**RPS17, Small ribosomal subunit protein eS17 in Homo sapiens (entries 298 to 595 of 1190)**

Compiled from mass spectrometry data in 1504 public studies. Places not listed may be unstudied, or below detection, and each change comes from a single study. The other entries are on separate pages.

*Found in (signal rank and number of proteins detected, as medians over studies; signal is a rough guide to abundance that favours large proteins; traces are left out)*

  differentiated neural progenitor cells | rank 430 of 5900 (1 study)
  MCF7 cells | rank 360 of 4100 (36 studies, middle half 260 to 550)
  pancreatic cancer cells | rank 440 of 6300 (3 studies, 130 to 820)
  brain organoids (Homo sapiens with Oropouche virus) | rank 410 of 5200 (1 study)
  prostate tumor xenograft | rank 220 of 1500 (1 study)
  MCF10A cells | rank 330 of 3400 (11 studies, middle half 260 to 440)
  colorectal cancer organoids | rank 450 of 6200 (3 studies, 370 to 470)
  U-87 MG cells | rank 410 of 5200 (4 studies, 300 to 560)
  A673 cells | rank 440 of 5900 (2 studies, 250 to 630)
  T cells | rank 350 of 3700 (7 studies, 200 to 1100)
  786-O cells | rank 250 of 1900 (2 studies, 200 to 290)
  podocytes | rank 300 of 2700 (2 studies, 230 to 370)
  OV231 cells | rank 490 of 7200 (1 study)
  OMM2.5 cells | rank 330 of 3400 (1 study)
  MIA PaCa-2 cells | rank 410 of 5100 (11 studies, middle half 280 to 510)
  SH-SY5Y cells | rank 480 of 7100 (16 studies, middle half 290 to 720)
  MOLT-16 cells | rank 330 of 3400 (1 study)
  AsPC-1 cells | rank 360 of 4000 (3 studies, 340 to 670)
  Calu-3 cells | rank 500 of 7400 (2 studies, 400 to 600)
  KMS-34 cells | rank 390 of 4700 (1 study)
  MDA-MB-436 cells | rank 230 of 1600 (1 study)
  Patu-T cells | rank 310 of 2800 (1 study)
  coronary artery endothelial cells | rank 360 of 3900 (4 studies, 260 to 800)
  umbilical vein endothelial cells | rank 380 of 4100 (6 studies, 160 to 590)
  HFF-1 cells | rank 400 of 4700 (4 studies, 180 to 540)
  cholangiocytes | rank 510 of 7500 (1 study)
  TT cells | rank 530 of 8100 (1 study)
  A549 cells (Homo sapiens with Human adenovirus C serotype 5) | rank 440 of 5600 (1 study)
  HD-MB03 cells | rank 390 of 4300 (2 studies, 330 to 440)
  22Rv1 cells | rank 420 of 5100 (8 studies, middle half 290 to 530)
  HEK293 Flp-In cells | rank 540 of 8400 (1 study)
  HAP1 cells | rank 490 of 7000 (12 studies, middle half 350 to 580)
  QH cells | rank 350 of 3500 (1 study)
  regulatory T cells | rank 330 of 3100 (1 study)
  CHME3 cells | rank 360 of 3800 (1 study)
  BE(2)-C cells | rank 440 of 5400 (2 studies, 210 to 660)
  fibroblasts | rank 450 of 5700 (6 studies, 130 to 1300)
  IMR-90 cells | rank 520 of 7500 (1 study)
  skin fibroblasts | rank 400 of 4400 (7 studies, 58 to 1300)
  Mono-Mac-6 cells | rank 460 of 6000 (1 study)
  prostate cancer organoids | rank 500 of 7100 (1 study)
  HL-60 cells | rank 410 of 4600 (6 studies, 85 to 480)
  embryonic stem cells | rank 510 of 7100 (6 studies, 120 to 1400)
  ME-1 cells | rank 460 of 5800 (1 study)
  Caco-2 cells | rank 410 of 4500 (7 studies, 200 to 900)
  LNCaP AI cells | rank 500 of 6700 (1 study)
  SK-N-SH cells (Homo sapiens with Severe acute respiratory syndrome coronavirus 2) | rank 420 of 4600 (1 study)
  cardiac fibroblasts | rank 350 of 3200 (2 studies, 230 to 460)
  iPSC-derived podocytes | rank 360 of 3400 (1 study)
  Ewing sarcoma cells | rank 520 of 7300 (1 study)
  BxPC-3 cells | rank 360 of 3300 (3 studies, 290 to 500)
  ML-2 cells | rank 470 of 5800 (1 study)
  neural stem cell spheroids | rank 320 of 2600 (1 study)
  Kasumi-1 cells | rank 450 of 5200 (2 studies)
  VL-17A cells | rank 480 of 6100 (1 study)
  OSU-CLL cells | rank 180 of 840 (1 study)
  tumor pericytes | rank 460 of 5600 (1 study)
  intermediate monocytes | rank 400 of 4100 (1 study)
  esophageal epithelium | rank 310 of 2500 (1 study)
  3D bone model | rank 370 of 3300 (1 study)
  SKOV3-IP1 cells | rank 500 of 6300 (1 study)
  RKO cells | rank 460 of 5200 (9 studies, middle half 220 to 570)
  LN-18 cells | rank 300 of 2300 (1 study)
  endothelial colony forming cells | rank 590 of 8300 (1 study)
  TIG-3 cells | rank 530 of 6700 (1 study)
  HEL cells | rank 480 of 5500 (1 study)
  bone marrow plasma cells | rank 460 of 4900 (2 studies, 170 to 750)
  THP-1 macrophages | rank 370 of 3200 (11 studies, middle half 350 to 580)
  AGS cells | rank 480 of 5300 (3 studies, 400 to 620)
  SNU-423 cells | rank 540 of 6600 (1 study)
  circulating osteoprogenitor cells | rank 350 of 2900 (1 study)
  Panc-1 cells | rank 490 of 5600 (8 studies, middle half 370 to 590)
  Flp-In 293 cells | rank 580 of 7700 (1 study)
  articular chondrocytes | rank 420 of 4000 (2 studies, 300 to 540)
  brain microvascular endothelial cells | rank 460 of 4900 (5 studies, 300 to 730)
  induced regulatory T cells | rank 390 of 3500 (1 study)
  osteoblasts | rank 560 of 7100 (1 study)
  SNU-387 cells | rank 530 of 6300 (2 studies, 200 to 850)
  gingiva | rank 250 of 1400 (1 study)
  OVCAR-3 cells | rank 570 of 7300 (3 studies, 310 to 580)
  jejunal enterocytes | rank 530 of 6200 (1 study)
  ERα-CALUX cells | rank 460 of 4700 (1 study)
  bronchial epithelial cells | rank 410 of 3700 (3 studies, 190 to 760)
  PC-3 cells | rank 510 of 5800 (10 studies, middle half 430 to 940)
  Expi293F cells | rank 390 of 3400 (1 study)
  dermal fibroblasts | rank 510 of 5700 (9 studies, middle half 280 to 640)
  CD3+ T cells | rank 380 of 3100 (1 study)
  H441 cells | rank 600 of 7600 (3 studies, 360 to 670)
  BEAS-2B cells | rank 340 of 2500 (3 studies, 250 to 570)
  Huh7 cells (Homo sapiens with MERS coronavirus) | rank 570 of 6900 (1 study)
  HEK293T cells (Homo sapiens with Human immunodeficiency virus 2) | rank 200 of 820 (1 study)
  RPMI-8226 cells | rank 480 of 4900 (3 studies, 330 to 560)
  limbal epithelial stem cells | rank 440 of 4100 (1 study)
  Hep3B2.1-7 cells | rank 560 of 6600 (1 study)
  LX-2 cells | rank 590 of 7300 (2 studies, 390 to 800)
  SU-DIPGXIII cells | rank 360 of 2600 (1 study)
  SK-N-SH cells (Homo sapiens with Japanese encephalitis virus) | rank 390 of 3200 (1 study)
  SW480 cells | rank 560 of 6500 (9 studies, middle half 320 to 990)
  P12-ICHIKAWA cells | rank 400 of 3300 (1 study)
  HFFF-TERT fibroblasts (Homo sapiens with Vaccinia virus) | rank 580 of 6900 (2 studies, 570 to 600)
  mesenchymal stem cells | rank 490 of 4800 (4 studies, 170 to 1000)
  LGG275 astrocytoma cells | rank 510 of 5300 (1 study)
  HaCaT cells | rank 340 of 2300 (10 studies, middle half 240 to 400)
  CD4+ T cells | rank 370 of 2700 (5 studies, 140 to 840)
  2102Ep cells | rank 400 of 3200 (1 study)
  CCRF-CEM cells | rank 430 of 3600 (1 study)
  HepaRG cells | rank 330 of 2200 (3 studies, 300 to 380)
  HFFF-TERT fibroblasts | rank 590 of 6900 (2 studies, 540 to 630)
  ARPE-19 cells | rank 570 of 6600 (2 studies, 410 to 740)
  MNT-1 cells | rank 540 of 5800 (2 studies, 270 to 800)
  metastatic tumor | rank 320 of 2100 (1 study)
  WaGa cells (Homo sapiens with Merkel cell polyomavirus) | rank 460 of 4200 (1 study)
  myoblasts | rank 370 of 2700 (2 studies, 320 to 410)
  monocyte-derived macrophages | rank 500 of 5000 (8 studies, middle half 430 to 810)
  trophoblast stem cells | rank 520 of 5200 (2 studies, 340 to 690)
  AC16 cells (Homo sapiens with Severe acute respiratory syndrome coronavirus 2) | rank 470 of 4400 (1 study)
  lung adenocarcinoma cells | rank 540 of 5600 (3 studies, 190 to 3100)
  low-density neutrophils | rank 410 of 3200 (1 study)
  frontal lobe | rank 390 of 3000 (1 study)
  SUP-T1 cells | rank 380 of 2700 (2 studies, 200 to 550)
  HFF-1 cells (Homo sapiens with Human betaherpesvirus 5) | rank 520 of 5100 (1 study)
  CA1 region of hippocampus | rank 530 of 5300 (1 study)
  HFFF-TERT fibroblasts (Homo sapiens with Human betaherpesvirus 5) | rank 610 of 7000 (2 studies, 600 to 620)
  SUM159PT cells | rank 540 of 5600 (6 studies, 120 to 1000)
  BT12 cells | rank 360 of 2400 (1 study)
  NLF cells | rank 440 of 3600 (1 study)
  iPS cells | rank 430 of 3400 (5 studies, 210 to 520)
  MRC-5 cells | rank 370 of 2400 (2 studies, 150 to 580)
  H4 cells | rank 540 of 5100 (1 study)
  pelvis | rank 560 of 5400 (1 study)
  DKFZ-BT66 cells | rank 570 of 5700 (1 study)
  differentiated SH-SY5Y cells | rank 280 of 1300 (1 study)
  T47D cells | rank 490 of 4300 (8 studies, middle half 390 to 760)
  Burkitt lymphoma tumor | rank 530 of 4900 (1 study)
  BJ fibroblasts | rank 380 of 2500 (1 study)
  OE19 cells | rank 430 of 3200 (1 study)
  MKL-1 cells (Homo sapiens with Merkel cell polyomavirus) | rank 480 of 3900 (1 study)
  small intestine epithelium | rank 230 of 890 (1 study)
  NCI-H838 cells | rank 440 of 3100 (1 study)
  vertebra bone marrow | rank 580 of 5400 (1 study)
  NCI-H1568 cells | rank 660 of 7200 (1 study)
  macrophages | rank 490 of 3900 (1 study)
  A549 cells (Homo sapiens with Influenza A virus) | rank 730 of 8600 (3 studies, 220 to 760)
  HFE145 cells | rank 380 of 2400 (1 study)
  ascending colon | rank 380 of 2300 (1 study)
  gingival fibroblasts (Homo sapiens with Human alphaherpesvirus 1) | rank 570 of 5200 (1 study)
  brown adipocytes | rank 440 of 3100 (1 study)
  skull bone marrow | rank 520 of 4300 (1 study)
  iPSC-derived astrocytes | rank 660 of 6800 (4 studies, 420 to 940)
  pluripotent stem cell-derived neurons | rank 510 of 4100 (1 study)
  T-ALL cells | rank 370 of 2100 (1 study)
  naive T cells | rank 590 of 5400 (1 study)
  A-498 cells | rank 600 of 5300 (2 studies, 540 to 650)
  dermal lymphatic endothelial cells | rank 560 of 4600 (1 study)
  CuFi-5 cells | rank 500 of 3700 (1 study)
  intestinal organoid monolayers (Homo sapiens with microbial community) | rank 660 of 6300 (1 study)
  1BR3-hTERT cells | rank 710 of 7400 (1 study)
  HK-2 cells (Homo sapiens with Severe acute respiratory syndrome coronavirus 2) | rank 540 of 4300 (1 study)
  head and neck squamous cell carcinoma tumor | rank 790 of 9200 (1 study)
  iPSC-derived cardiomyocytes | rank 470 of 3200 (6 studies, 190 to 880)
  SeAx cells | rank 490 of 3500 (1 study)
  KM12 cells | rank 620 of 5500 (2 studies, 210 to 1000)
  stratum corneum | rank 500 of 3500 (1 study)
  synovial fibroblasts | rank 540 of 4100 (2 studies, 180 to 890)
  SW48 cells | rank 490 of 3400 (1 study)
  MEL202 R625G-DEG cells | rank 750 of 7900 (1 study)
  urinary bladder | rank 470 of 3100 (2 studies, 450 to 490)
  UM-UC-3 cells | rank 540 of 4100 (2 studies, 290 to 800)
  hepatocyte-like cells | rank 490 of 3300 (1 study)
  cerebral organoids | rank 630 of 5400 (9 studies, middle half 440 to 1100)
  naive pluripotent stem cells | rank 560 of 4300 (1 study)
  glioblastoma stem cells | rank 460 of 2900 (2 studies, 170 to 760)
  iPSC-derived microglia | rank 590 of 4800 (4 studies, 410 to 1400)
  bile duct | rank 450 of 2800 (2 studies, 420 to 480)
  thymus | rank 480 of 3100 (1 study)
  PEER cells | rank 500 of 3400 (1 study)
  RPTEC/TERT1 cells | rank 500 of 3300 (2 studies, 380 to 620)
  exocrine pancreas | rank 660 of 5800 (2 studies, 210 to 1100)
  U251 cells | rank 640 of 5400 (3 studies, 510 to 780)
  HEK293T cells (Homo sapiens with Human immunodeficiency virus 1) | rank 240 of 800 (1 study)
  SUIT-2 cells | rank 420 of 2300 (2 studies, 390 to 450)
  iPSC-derived neural stem cells | rank 340 of 1500 (1 study)
  NBL-S cells | rank 550 of 3900 (1 study)
  LNCaP cells | rank 620 of 5000 (8 studies, middle half 560 to 830)
  H292 cells | rank 360 of 1700 (1 study)
  Ewing sarcoma xenograft tumors (Homo sapiens with Mus musculus) | rank 660 of 5600 (1 study)
  bone marrow leukemic blasts | rank 410 of 2200 (1 study)
  HPAC cells | rank 430 of 2400 (3 studies, 400 to 470)
  HSB-2 cells | rank 510 of 3300 (1 study)
  perirhinal cortex | rank 630 of 4900 (1 study)
  choroid plexus organoids | rank 710 of 6300 (1 study)
  MDA-MB-468 cells | rank 670 of 5600 (5 studies, 270 to 960)
  PNT1A cells | rank 650 of 5300 (1 study)
  BT-20 cells | rank 700 of 6000 (2 studies, 440 to 950)
  skeletal muscle myotubes | rank 520 of 3400 (2 studies, 410 to 640)
  hepatocyte spheroids | rank 510 of 3200 (3 studies, 320 to 560)
  cardiac organoids | rank 650 of 5200 (2 studies, 590 to 710)
  liver metastasis | rank 760 of 7000 (1 study)
  UMRC-2 cells | rank 440 of 2400 (1 study)
  melanoma | rank 770 of 7300 (3 studies, 270 to 1100)
  Tig120 fibroblasts | rank 530 of 3500 (1 study)
  CD8+ T cell clones | rank 490 of 2800 (1 study)
  92-1 cells | rank 500 of 2900 (1 study)
  memory T cells | rank 680 of 5500 (1 study)
  menstrual blood-derived mesenchymal stem cells | rank 330 of 1300 (1 study)
  HPAF-II cells | rank 560 of 3800 (2 studies, 490 to 640)
  OKF6/TERT1 cells | rank 590 of 4100 (1 study)
  HPDE cells | rank 460 of 2500 (1 study)
  CD4+CCR6+ T cells | rank 650 of 5000 (1 study)
  THP-1 macrophages (Homo sapiens with Vaccinia virus) | rank 780 of 7200 (1 study)
  hepatocytes | rank 550 of 3500 (7 studies, 270 to 760)
  stem cell-derived cardiomyocyte aggregates | rank 580 of 4000 (1 study)
  bone marrow mesenchymal stem cells | rank 580 of 4000 (3 studies, 66 to 1400)
  RC-K8 cells | rank 820 of 7800 (1 study)
  kidney organoids | rank 580 of 3800 (2 studies, 440 to 710)
  HCC827 cells | rank 630 of 4500 (2 studies, 520 to 730)
  pancreatic tumor | rank 670 of 5100 (2 studies, 500 to 840)
  glioblastoma cells | rank 550 of 3400 (6 studies, 100 to 1000)
  granulosa cells | rank 600 of 4000 (4 studies, 370 to 750)
  SGBS preadipocytes | rank 480 of 2600 (1 study)
  iPSC-derived midbrain dopaminergic neurons | rank 780 of 6800 (2 studies, 340 to 1200)
  ALL-SIL cells | rank 540 of 3300 (1 study)
  monocytes | rank 510 of 2900 (4 studies, 220 to 1200)
  germinal vesicle oocytes | rank 740 of 6000 (1 study)
  liver | rank 650 of 4700 (19 studies, middle half 520 to 820)
  acute myeloid leukemia cells | rank 630 of 4300 (1 study)
  entorhinal cortex | rank 670 of 4800 (1 study)
  pancreatic duct-like organoids | rank 630 of 4200 (1 study)
  iPSC-derived neural stem cells (Homo sapiens with Zika virus) | rank 370 of 1500 (1 study)
  meningioma | rank 390 of 1600 (2 studies)
  patient-derived tumoroids | rank 790 of 6600 (1 study)
  stem cell-derived islets | rank 660 of 4700 (1 study)
  air-liquid interface bronchial epithelial cultures (Homo sapiens with Rhinovirus C) | rank 430 of 1900 (1 study)
  Purkinje cells | rank 570 of 3400 (1 study)
  embryo | rank 340 of 1200 (1 study)
  ovarian carcinoma | rank 650 of 4400 (1 study)
  lung tumor | rank 630 of 4100 (4 studies, 460 to 850)
  amnion | rank 450 of 2100 (1 study)
  myotubes | rank 500 of 2500 (3 studies, 240 to 680)
  UPMM3 cells | rank 560 of 3200 (1 study)
  breast tumor | rank 560 of 3200 (9 studies, middle half 420 to 1200)
  breast cell lines | rank 480 of 2300 (1 study)
  SW480 and SW620 cells | rank 600 of 3700 (1 study)
  KARPAS-45 cells | rank 580 of 3400 (1 study)
  MKN45 cells | rank 490 of 2400 (1 study)
  Panc 10.05 cells | rank 740 of 5500 (1 study)
  dental pulp stem cells | rank 660 of 4400 (1 study)
  BT-474 cells | rank 770 of 5800 (4 studies, 510 to 1400)
  Hs 766T cells | rank 490 of 2400 (2 studies, 430 to 560)
  endothelial cells | rank 520 of 2700 (2 studies, 400 to 640)
  Hs 578T cells | rank 760 of 5600 (2 studies, 620 to 900)
  astrocytes | rank 640 of 4000 (3 studies, 290 to 710)
  bone marrow stromal stem cells | rank 620 of 3700 (1 study)
  foreskin fibroblasts | rank 560 of 3000 (3 studies, 340 to 2000)
  bone marrow | rank 640 of 3800 (2 studies, 340 to 940)
  exocrine pancreas parenchyma | rank 510 of 2500 (1 study)
  HCA2 fibroblasts | rank 460 of 2000 (1 study)
  medulloblastoma | rank 910 of 7700 (2 studies, 900 to 920)
  iPSC-derived dopaminergic neurons | rank 970 of 8800 (1 study)
  NCH82 cells | rank 530 of 2600 (1 study)
  dermal microvascular endothelial cells | rank 840 of 6500 (1 study)
  Caki-2 cells | rank 480 of 2100 (2 studies, 320 to 640)
  ACHN cells | rank 610 of 3400 (1 study)
  medulloblastoma tumor | rank 950 of 8300 (1 study)
  MEG-01 cells | rank 900 of 7300 (2 studies, 420 to 1400)
  PeTa cells | rank 640 of 3700 (1 study)
  HPB-ALL cells | rank 600 of 3200 (1 study)
  mature monocyte-derived dendritic cells | rank 650 of 3800 (1 study)
  cartilage chondrocytes | rank 590 of 3100 (1 study)
  lymphoblastoid cells | rank 640 of 3600 (2 studies, 520 to 750)
  SW1990 cells | rank 890 of 7000 (1 study)
  paraganglioma | rank 630 of 3500 (1 study)
  thoracic aorta | rank 880 of 6800 (1 study)
  sperm | rank 760 of 5000 (5 studies, 150 to 3300)
  RD cells (Homo sapiens with Enterovirus A71) | rank 550 of 2600 (1 study)
  pancreatic neuroendocrine neoplasm | rank 900 of 7000 (1 study)
  iPSC-derived skeletal muscle cells | rank 370 of 1200 (1 study)
  patient-derived glioblastoma cells | rank 700 of 4100 (1 study)
  monocytes (Homo sapiens with Zika virus) | rank 580 of 2800 (1 study)
  placenta barrier model | rank 920 of 7000 (1 study)
  LUHMES cells | rank 750 of 4700 (2 studies, 230 to 1300)
  iPSC-derived neuronal cells | rank 960 of 7600 (1 study)
  cardiac microtissue | rank 630 of 3300 (1 study)
  coronary artery | rank 330 of 880 (1 study)
  ovarian clear cell carcinoma cells | rank 860 of 6100 (1 study)
  craniopharyngioma | rank 660 of 3600 (1 study)
  LOUCY cells | rank 670 of 3600 (1 study)
  T2 cells | rank 760 of 4700 (1 study)
  LM3 cells | rank 800 of 5300 (1 study)
  PEO1 cells | rank 880 of 6300 (1 study)
  bladder cancer cell lines | rank 770 of 4900 (1 study)
  ECRF24 cells | rank 640 of 3300 (1 study)
  epidermal keratinocytes | rank 560 of 2600 (2 studies, 120 to 1000)
  type 2 skeletal muscle fibers | rank 490 of 1900 (1 study)
  skin | rank 660 of 3400 (11 studies, middle half 500 to 740)
  HCT-15 cells | rank 870 of 5900 (2 studies, 410 to 1300)
  N/TERT-1 keratinocytes | rank 940 of 6900 (1 study)
  cortical organoids | rank 790 of 4800 (5 studies, 560 to 1100)